== ZMO0735 (Biotin carboxylase) in Zymomonas mobilis ==

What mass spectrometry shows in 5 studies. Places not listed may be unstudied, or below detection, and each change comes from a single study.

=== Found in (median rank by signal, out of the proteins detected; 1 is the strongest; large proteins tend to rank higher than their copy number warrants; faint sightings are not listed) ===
- cultured cells; no. 200 of 1500 (5 studies, 190 to 290)

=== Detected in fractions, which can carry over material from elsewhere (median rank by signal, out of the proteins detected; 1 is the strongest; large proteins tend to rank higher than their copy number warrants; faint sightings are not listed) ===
- cultured cells, culture medium; no. 280 of 1200 (1 study)

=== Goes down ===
- cellobiose-adapted growth vs glucose growth, in cell pellets of Zymomonas mobilis ZM4 expressing Caulobacter crescentus glycosyl hydrolase GH3: 1.6-fold (n=3)
- cellobiose-adapted growth vs glucose growth, in extracellular fraction (culture supernatant) of Zymomonas mobilis ZM4 expressing Caulobacter crescentus glycosyl hydrolase GH3: 1.8-fold (n=3)